== CPD1 – 2',3'-cyclic-nucleotide 3'-phosphodiesterase, Saccharomyces cerevisiae [P53314] ==

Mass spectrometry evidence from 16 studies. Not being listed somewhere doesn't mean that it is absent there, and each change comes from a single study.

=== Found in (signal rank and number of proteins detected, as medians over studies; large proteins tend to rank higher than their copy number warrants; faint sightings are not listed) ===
• cultured cells — no. 2300 of 3900 (15 studies, middle half 1900 to 2600)

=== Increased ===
• Saccharomyces cerevisiae chemostat cultures at dilution rate 0.2 per hour | nitrogen limitation (C/N 50) vs carbon limitation | 1.3-fold (n=2)
• Saccharomyces cerevisiae cells grown in synthetic complete glucose medium | ups1Δ vs wild type | 1.5-fold (n=4)

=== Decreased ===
• Saccharomyces cerevisiae cells | 2 h recovery vs YPE growth, wild type | 1.6-fold (n=3)